# Human cytomegalovirus RL11, Membrane glycoprotein RL11 [Q6SWD1]

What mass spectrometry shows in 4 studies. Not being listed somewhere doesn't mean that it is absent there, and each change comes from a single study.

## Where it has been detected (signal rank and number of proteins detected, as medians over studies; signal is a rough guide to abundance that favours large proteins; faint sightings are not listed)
- fibroblasts (Homo sapiens with human cytomegalovirus) | #1800 of 6600 (1 study)
- HFFF2 cells (Homo sapiens with Human betaherpesvirus 5) | #2600 of 6800 (1 study)
- HFFF-TERT fibroblasts (Homo sapiens with Human betaherpesvirus 5) | #3900 of 7800 (1 study)
- fibroblasts (Homo sapiens with Human betaherpesvirus 5) | #4300 of 6900 (1 study)

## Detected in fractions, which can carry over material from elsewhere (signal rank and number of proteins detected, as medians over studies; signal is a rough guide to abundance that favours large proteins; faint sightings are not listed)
- HF-TERT fibroblasts, cell surface (Homo sapiens with human cytomegalovirus) | #330 of 1700 (1 study)